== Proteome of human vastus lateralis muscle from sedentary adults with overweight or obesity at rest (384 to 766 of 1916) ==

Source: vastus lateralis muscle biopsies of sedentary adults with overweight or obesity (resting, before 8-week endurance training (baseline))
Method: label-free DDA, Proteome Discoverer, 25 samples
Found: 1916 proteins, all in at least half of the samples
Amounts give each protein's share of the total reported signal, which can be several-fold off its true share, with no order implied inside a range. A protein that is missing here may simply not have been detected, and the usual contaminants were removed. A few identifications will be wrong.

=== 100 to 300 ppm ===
ACADSB – Short/branched chain specific acyl-CoA dehydrogenase, mitochondrial
ACTN1 – Alpha-actinin-1
ACYP2 – Acylphosphatase-2
ADSL – Adenylosuccinate lyase
ANXA7 – Annexin A7
APEH – Acylamino-acid-releasing enzyme
CAB39 – Calcium-binding protein 39
CAPZA1 – F-actin-capping protein subunit alpha-1
CAV1 – Caveolin-1
CAVIN1 – Caveolae-associated protein 1
CFB – Complement factor B
CFL1 – Cofilin-1
COX7C – Cytochrome c oxidase subunit 7C, mitochondrial
DAG1 – Dystroglycan 1
DNAJA2 – DnaJ homolog subfamily A member 2
EPHX1 – Epoxide hydrolase 1
ERAP1 – Endoplasmic reticulum aminopeptidase 1
ERLIN2 – Erlin-2
FXR1 – RNA-binding protein FXR1
HK1 – Hexokinase-1
HSDL2 – Hydroxysteroid dehydrogenase-like protein 2
HSPA4 – Heat shock 70 kDa protein 4
HSPE1 – 10 kDa heat shock protein, mitochondrial
IDH3A – Isocitrate dehydrogenase [NAD] subunit alpha, mitochondrial
IDI2 – Isopentenyl-diphosphate delta-isomerase 2
IGHA1 – Immunoglobulin heavy constant alpha 1
IGHG2 – Immunoglobulin heavy constant gamma 2
KARS1 – Lysine--tRNA ligase
MPI – Mannose-6-phosphate isomerase
MYBPH – Myosin-binding protein H
MYH11 – Myosin-11
MYLK2 – Myosin light chain kinase 2, skeletal/cardiac muscle
MYOZ3 – Myozenin-3
NAPRT – Nicotinate phosphoribosyltransferase
NAXD – ATP-dependent (S)-NAD(P)H-hydrate dehydratase
NDUFA2 – NADH dehydrogenase [ubiquinone] 1 alpha subcomplex subunit 2
NDUFA5 – NADH dehydrogenase [ubiquinone] 1 alpha subcomplex subunit 5
NDUFA9 – NADH dehydrogenase [ubiquinone] 1 alpha subcomplex subunit 9, mitochondrial
NDUFS5 – NADH dehydrogenase [ubiquinone] iron-sulfur protein 5
NDUFS8 – NADH dehydrogenase [ubiquinone] iron-sulfur protein 8, mitochondrial
NDUFV3 – NADH dehydrogenase [ubiquinone] flavoprotein 3, mitochondrial
NT5C3A – Cytosolic 5'-nucleotidase 3A
NUBPL – Iron-sulfur cluster transfer protein NUBPL
NUTF2 – Nuclear transport factor 2
OLA1 – Obg-like ATPase 1
PDLIM7 – PDZ and LIM domain protein 7
PRKAR1A – cAMP-dependent protein kinase type I-alpha regulatory subunit
PSMD2 – 26S proteasome non-ATPase regulatory subunit 2
RTN2 – Reticulon-2
S100A6 – Protein S100-A6
SERPINC1 – Antithrombin-III
STBD1 – Starch-binding domain-containing protein 1
SYNPO – Synaptopodin
SYPL2 – Synaptophysin-like protein 2
TALDO1 – Transaldolase
TGM2 – Protein-glutamine gamma-glutamyltransferase 2
TXN – Thioredoxin
UQCRQ – Cytochrome b-c1 complex subunit 8
VAPB – Vesicle-associated membrane protein-associated protein B/C

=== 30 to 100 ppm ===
A1BG – Alpha-1B-glycoprotein
ACP1 – Low molecular weight phosphotyrosine protein phosphatase
ACSF2 – Medium-chain acyl-CoA ligase ACSF2, mitochondrial
ACTR3 – Actin-related protein 3
ADH5 – Alcohol dehydrogenase class-3
ADPRHL1 – Inactive ADP-ribosyltransferase ARH2
AFG3L2 – Mitochondrial inner membrane m-AAA protease component AFG3L2
AGMAT – Guanidino acid hydrolase, mitochondrial
AHCY – Adenosylhomocysteinase
AHSG – Alpha-2-HS-glycoprotein
AK2 – Adenylate kinase 2, mitochondrial
AKR7A2 – Aflatoxin B1 aldehyde reductase member 2
ALDH1B1 – Aldehyde dehydrogenase X, mitochondrial
ALDH3A2 – Aldehyde dehydrogenase family 3 member A2
ALDH5A1 – Succinate-semialdehyde dehydrogenase, mitochondrial
ALDH6A1 – Methylmalonate-semialdehyde/malonate-semialdehyde dehydrogenase [acylating], mitochondrial
ANK1 – Ankyrin-1
ANP32CP – Putative uncharacterized protein ANP32CP
ANXA1 – Annexin A1
ANXA11 – Annexin A11
APOA4 – Apolipoprotein A-IV
APOE – Apolipoprotein E
APOH – Beta-2-glycoprotein 1
APOOL – MICOS complex subunit MIC27
ASPA – Aspartoacylase
ATIC – Bifunctional purine biosynthesis protein ATIC
ATP5IF1 – ATPase inhibitor, mitochondrial
ATP5ME – ATP synthase F(0) complex subunit e, mitochondrial
ATP5MF – ATP synthase F(0) complex subunit f, mitochondrial
ATP5MG – ATP synthase F(0) complex subunit g, mitochondrial
ATP5MJ – ATP synthase F(0) complex subunit j, mitochondrial
ATP5PF – ATP synthase peripheral stalk subunit F6, mitochondrial
ATP6V1B2 – V-type proton ATPase subunit B, brain isoform
BCL2L13 – Bcl-2-like protein 13
BSG – Basigin
BZW2 – eIF5-mimic protein 1
C1QBP – Complement component 1 Q subcomponent-binding protein, mitochondrial
C1R – Complement C1r subcomponent
C2 – Complement C2
C5 – Complement C5
CACNB1 – Voltage-dependent L-type calcium channel subunit beta-1
CALR – Calreticulin
CALU – Calumenin
CAMK2D – Calcium/calmodulin-dependent protein kinase type II subunit delta
CAND1 – Cullin-associated NEDD8-dissociated protein 1
CANX – Calnexin
CAPN2 – Calpain-2 catalytic subunit
CAPNS1 – Calpain small subunit 1
CAVIN2 – Caveolae-associated protein 2
CAVIN4 – Caveolae-associated protein 4
CBR1 – Carbonyl reductase [NADPH] 1
CCT2 – T-complex protein 1 subunit beta
CCT3 – T-complex protein 1 subunit gamma
CCT4 – T-complex protein 1 subunit delta
CCT5 – T-complex protein 1 subunit epsilon
CCT6A – T-complex protein 1 subunit zeta
CCT7 – T-complex protein 1 subunit eta
CD36 – Platelet glycoprotein 4
CD59 – CD59 glycoprotein
CDH13 – Cadherin-13
CFH – Complement factor H
CHMP4B – Charged multivesicular body protein 4b
CISD1 – CDGSH iron-sulfur domain-containing protein 1
CLIC5 – Chloride intracellular channel protein 5
CLTC – Clathrin heavy chain 1
CMYA5 – Cardiomyopathy-associated protein 5
COL15A1 – Collagen alpha-1(XV) chain
COL1A2 – Collagen alpha-2(I) chain
COL2A1 – Collagen alpha-1(II) chain
COL3A1 – Collagen alpha-1(III) chain
COL4A1 – Collagen alpha-1(IV) chain
COL4A2 – Collagen alpha-2(IV) chain
COPS3 – COP9 signalosome complex subunit 3
COPS4 – COP9 signalosome complex subunit 4
COQ3 – Ubiquinone biosynthesis O-methyltransferase, mitochondrial
COQ5 – 2-methoxy-6-polyprenyl-1,4-benzoquinol methylase, mitochondrial
COQ6 – Ubiquinone biosynthesis monooxygenase COQ6, mitochondrial
COQ7 – NADPH-dependent 3-demethoxyubiquinone 3-hydroxylase, mitochondrial
CORO6 – Coronin-6
COX17 – Cytochrome c oxidase copper chaperone
CP – Ceruloplasmin
CPT1B – Carnitine O-palmitoyltransferase 1, muscle isoform
CPT2 – Carnitine O-palmitoyltransferase 2, mitochondrial
CRYZ – Quinone oxidoreductase
CSRP1 – Cysteine and glycine-rich protein 1
CSTB – Cystatin-B
CTSD – Cathepsin D
CZIB – CXXC motif containing zinc binding protein
DCTN1 – Dynactin subunit 1
DCTN2 – Dynactin subunit 2
DCXR – L-xylulose reductase
DDAH1 – N(G),N(G)-dimethylarginine dimethylaminohydrolase 1
DDT – D-dopachrome decarboxylase
DDX1 – ATP-dependent RNA helicase DDX1
DGLUCY – D-glutamate cyclase, mitochondrial
DHRS7B – Dehydrogenase/reductase SDR family member 7B
DHRS7C – Dehydrogenase/reductase SDR family member 7C
DNPEP – Aspartyl aminopeptidase
DUSP3 – Dual specificity protein phosphatase 3
ECI2 – Enoyl-CoA delta isomerase 2
EEF1B2 – Elongation factor 1-beta
EEF1G – Elongation factor 1-gamma
EHD2 – EH domain-containing protein 2
EIF1 – Eukaryotic translation initiation factor 1
EIF2S1 – Eukaryotic translation initiation factor 2 subunit 1
EIF4A2 – Eukaryotic initiation factor 4A-II
EIF4G1 – Eukaryotic translation initiation factor 4 gamma 1
ELOC – Elongin-C
ENDOD1 – Endonuclease domain-containing 1 protein
EPPK1 – Epiplakin
EPRS1 – Bifunctional glutamate/proline--tRNA ligase
FABP4 – Fatty acid-binding protein, adipocyte
FABP5 – Fatty acid-binding protein 5
FARSA – Phenylalanine--tRNA ligase alpha subunit
FARSB – Phenylalanine--tRNA ligase beta subunit
FHOD1 – FH1/FH2 domain-containing protein 1
FKBP1A – Peptidyl-prolyl cis-trans isomerase FKBP1A
FN1 – Fibronectin
FTH1 – Ferritin heavy chain
FUNDC2 – FUN14 domain-containing protein 2
FYCO1 – FYVE and coiled-coil domain-containing protein 1
GAMT – Guanidinoacetate N-methyltransferase
GBE1 – 1,4-alpha-glucan-branching enzyme
GDI1 – Rab GDP dissociation inhibitor alpha
GLRX – Glutaredoxin-1
GLUD1 – Glutamate dehydrogenase 1, mitochondrial
GPD2 – Glycerol-3-phosphate dehydrogenase, mitochondrial
GPS1 – COP9 signalosome complex subunit 1
GPT – Alanine aminotransferase 1
GRHPR – Glyoxylate reductase/hydroxypyruvate reductase
GSTM3 – Glutathione S-transferase Mu 3
GSTT1 – Glutathione S-transferase theta-1
H1-0 – Histone H1.0
H2AC20 – Histone H2A type 2-C
H2BC21 – Histone H2B type 2-E
HBG1 – Hemoglobin subunit gamma-1
HDGF – Hepatoma-derived growth factor
HEBP1 – Heme-binding protein 1
HEBP2 – Heme-binding protein 2
HHATL – Protein-cysteine N-palmitoyltransferase HHAT-like protein
HIBCH – 3-hydroxyisobutyryl-CoA hydrolase, mitochondrial
HLA-A – HLA class I histocompatibility antigen, A alpha chain
HNRNPA2B1 – Heterogeneous nuclear ribonucleoproteins A2/B1
HNRNPK – Heterogeneous nuclear ribonucleoprotein K
HNRNPM – Heterogeneous nuclear ribonucleoprotein M
HSPB2 – Heat shock protein beta-2
HSPB8 – Heat shock protein beta-8
IDH1 – Isocitrate dehydrogenase [NADP] cytoplasmic
IDH3B – Isocitrate dehydrogenase [NAD] subunit beta, mitochondrial
IGHG3 – Immunoglobulin heavy constant gamma 3
IGKC – Immunoglobulin kappa constant
IGLC2 – Immunoglobulin lambda constant 2
IGLL5 – Immunoglobulin lambda-like polypeptide 5
IPO5 – Importin-5
IQGAP1 – Ras GTPase-activating-like protein IQGAP1
ITIH1 – Inter-alpha-trypsin inhibitor heavy chain H1
ITIH2 – Inter-alpha-trypsin inhibitor heavy chain H2
ITIH4 – Inter-alpha-trypsin inhibitor heavy chain H4
JPH1 – Junctophilin-1
JPH2 – Junctophilin-2
JSRP1 – Junctional sarcoplasmic reticulum protein 1
KERA – Keratocan
KIF5B – Kinesin-1 heavy chain
KPNB1 – Importin subunit beta-1
LAMB1 – Laminin subunit beta-1
LANCL1 – Glutathione S-transferase LANCL1
LAP3 – Cytosol aminopeptidase
LASP1 – LIM and SH3 domain protein 1
LMNB2 – Lamin-B2
LMOD2 – Leiomodin-2
LMOD3 – Leiomodin-3
LONP1 – Lon protease homolog, mitochondrial
LRPAP1 – Alpha-2-macroglobulin receptor-associated protein
LRRC20 – Leucine-rich repeat-containing protein 20
LRRC47 – Leucine-rich repeat-containing protein 47
LTA4H – Leukotriene A-4 hydrolase
LYZ – Lysozyme C
MAOA – Amine oxidase [flavin-containing] A
MAOB – Amine oxidase [flavin-containing] B
MAP2K4 – Dual specificity mitogen-activated protein kinase kinase 4
MAP4 – Microtubule-associated protein 4
MAPT – Microtubule-associated protein tau
MAT2A – S-adenosylmethionine synthase isoform type-2
MCAM – Cell surface glycoprotein MUC18
MCCC2 – Methylcrotonoyl-CoA carboxylase beta chain, mitochondrial
ME1 – NADP-dependent malic enzyme
MGST3 – Glutathione S-transferase 3, mitochondrial
MMUT – Methylmalonyl-CoA mutase, mitochondrial
MRPS7 – Small ribosomal subunit protein uS7m
MSN – Moesin
MT-ATP6 – ATP synthase F(0) complex subunit a
MT-CO1 – Cytochrome c oxidase subunit 1
MT-CYB – Cytochrome b
MTAP – S-methyl-5'-thioadenosine phosphorylase
MTCH2 – Mitochondrial carrier homolog 2
MTHFD1 – C-1-tetrahydrofolate synthase, cytoplasmic
MUSTN1 – Musculoskeletal embryonic nuclear protein 1
MYL6 – Myosin light polypeptide 6
MYO18A – Unconventional myosin-XVIIIa
NCL – Nucleolin
NDUFA13 – NADH dehydrogenase [ubiquinone] 1 alpha subcomplex subunit 13
NDUFA6 – NADH dehydrogenase [ubiquinone] 1 alpha subcomplex subunit 6
NDUFA7 – NADH dehydrogenase [ubiquinone] 1 alpha subcomplex subunit 7
NDUFA8 – NADH dehydrogenase [ubiquinone] 1 alpha subcomplex subunit 8
NDUFAB1 – Acyl carrier protein, mitochondrial
NDUFB3 – NADH dehydrogenase [ubiquinone] 1 beta subcomplex subunit 3
NDUFB4 – NADH dehydrogenase [ubiquinone] 1 beta subcomplex subunit 4
NDUFB5 – NADH dehydrogenase [ubiquinone] 1 beta subcomplex subunit 5, mitochondrial
NDUFB7 – NADH dehydrogenase [ubiquinone] 1 beta subcomplex subunit 7
NDUFB8 – NADH dehydrogenase [ubiquinone] 1 beta subcomplex subunit 8, mitochondrial
NDUFB9 – NADH dehydrogenase [ubiquinone] 1 beta subcomplex subunit 9
NDUFC2 – NADH dehydrogenase [ubiquinone] 1 subunit C2
NDUFS4 – NADH dehydrogenase [ubiquinone] iron-sulfur protein 4, mitochondrial
NDUFS6 – NADH dehydrogenase [ubiquinone] iron-sulfur protein 6, mitochondrial
NID1 – Nidogen-1
NME2 – Nucleoside diphosphate kinase B
NOL3 – Nucleolar protein 3
NSFL1C – NSFL1 cofactor p47
NT5C1A – Cytosolic 5'-nucleotidase 1A
OPA1 – Dynamin-like GTPase OPA1, mitochondrial
ORM2 – Alpha-1-acid glycoprotein 2
PABPC4 – Polyadenylate-binding protein 4
PAICS – Bifunctional phosphoribosylaminoimidazole carboxylase/phosphoribosylaminoimidazole succinocarboxamide synthetase
PARP1 – Poly [ADP-ribose] polymerase 1
PBXIP1 – Pre-B-cell leukemia transcription factor-interacting protein 1
PCBD2 – Pterin-4-alpha-carbinolamine dehydratase 2
PCBP1 – Poly(rC)-binding protein 1
PCYOX1 – Prenylcysteine oxidase 1
PDIA3 – Protein disulfide-isomerase A3
PDIA6 – Protein disulfide-isomerase A6
PFKL – ATP-dependent 6-phosphofructokinase, liver type
PFN2 – Profilin-2
PGD – 6-phosphogluconate dehydrogenase, decarboxylating
PGM5 – Phosphoglucomutase-like protein 5
PHKA1 – Phosphorylase b kinase regulatory subunit alpha, skeletal muscle isoform
PHKG1 – Phosphorylase b kinase gamma catalytic chain, skeletal muscle/heart isoform
PLCD4 – 1-phosphatidylinositol 4,5-bisphosphate phosphodiesterase delta-4
PLIN3 – Perilipin-3
PLPBP – Pyridoxal phosphate homeostasis protein
POTEKP – Putative beta-actin-like protein 3
PPA2 – Inorganic pyrophosphatase 2, mitochondrial
PPIF – Peptidyl-prolyl cis-trans isomerase F, mitochondrial
PPP1R3A – Protein phosphatase 1 regulatory subunit 3A
PPP2R2A – Serine/threonine-protein phosphatase 2A 55 kDa regulatory subunit B alpha isoform
PRELP – Prolargin
PRMT1 – Protein arginine N-methyltransferase 1
PRMT5 – Protein arginine N-methyltransferase 5
PRPS1 – Ribose-phosphate pyrophosphokinase 1
PRXL2A – Peroxiredoxin-like 2A
PSAP – Prosaposin
PSMA1 – Proteasome subunit alpha type-1
PSMA2 – Proteasome subunit alpha type-2
PSMA3 – Proteasome subunit alpha type-3
PSMA4 – Proteasome subunit alpha type-4
PSMA5 – Proteasome subunit alpha type-5
PSMA6 – Proteasome subunit alpha type-6
PSMA7 – Proteasome subunit alpha type-7
PSMB1 – Proteasome subunit beta type-1
PSMC2 – 26S proteasome regulatory subunit 7
PSMC6 – 26S proteasome regulatory subunit 10B
PSMD11 – 26S proteasome non-ATPase regulatory subunit 11
PSMD4 – 26S proteasome non-ATPase regulatory subunit 4
PSME1 – Proteasome activator complex subunit 1
PSME2 – Proteasome activator complex subunit 2
PTGES2 – Prostaglandin E synthase 2
PTGR2 – Prostaglandin reductase 2
QDPR – Dihydropteridine reductase
RAB11B – Ras-related protein Rab-11B
RAC1 – Ras-related C3 botulinum toxin substrate 1
RACK1 – Small ribosomal subunit protein RACK1
RAD23A – UV excision repair protein RAD23 homolog A
RCN1 – Reticulocalbin-1
RDX – Radixin
RNPEP – Aminopeptidase B
RPL14 – Large ribosomal subunit protein eL14
RPL3L – Ribosomal protein uL3-like
RPL9 – Large ribosomal subunit protein uL6
RPLP0 – Large ribosomal subunit protein uL10
RPLP2 – Large ribosomal subunit protein P2
RPS12 – Small ribosomal subunit protein eS12
RPS18 – Small ribosomal subunit protein uS13
RPS19 – Small ribosomal subunit protein eS19
RPS2 – Small ribosomal subunit protein uS5
RPS3 – Small ribosomal subunit protein uS3
RPSA – Small ribosomal subunit protein uS2
S100A4 – Protein S100-A4
S100A9 – Protein S100-A9
SBDS – Ribosome maturation protein SBDS
SCCPDH – Saccharopine dehydrogenase-like oxidoreductase
SERPINB1 – Leukocyte elastase inhibitor
SERPINB6 – Serpin B6
SERPING1 – Plasma protease C1 inhibitor
SGCA – Alpha-sarcoglycan
SGCB – Beta-sarcoglycan
SGCD – Delta-sarcoglycan
SMPX – Small muscular protein
SMTNL1 – Smoothelin-like protein 1
SNTB1 – Beta-1-syntrophin
SPEG – Striated muscle preferentially expressed protein kinase
STRAP – Serine-threonine kinase receptor-associated protein
SUCLG2 – Succinate--CoA ligase [GDP-forming] subunit beta, mitochondrial
SVIL – Supervillin
TAGLN – Transgelin
TAGLN2 – Transgelin-2
TATDN1 – Deoxyribonuclease TATDN1
TLN1 – Talin-1
TMOD1 – Tropomodulin-1
TNXB – Tenascin-X
TRAP1 – Heat shock protein 75 kDa, mitochondrial
TRDN – Triadin
TSN – Translin
TUBB – Tubulin beta chain
TUBB4A – Tubulin beta-4A chain
TUBB4B – Tubulin beta-4B chain
TXLNB – Beta-taxilin
TXN2 – Thioredoxin, mitochondrial
UCHL3 – Ubiquitin carboxyl-terminal hydrolase isozyme L3
UQCR10 – Cytochrome b-c1 complex subunit 9
UQCRFS1 – Cytochrome b-c1 complex subunit Rieske, mitochondrial
WARS1 – Tryptophan--tRNA ligase, cytoplasmic
XPO1 – Exportin-1
XRCC6 – X-ray repair cross-complementing protein 6
YWHAB – 14-3-3 protein beta/alpha
YWHAZ – 14-3-3 protein zeta/delta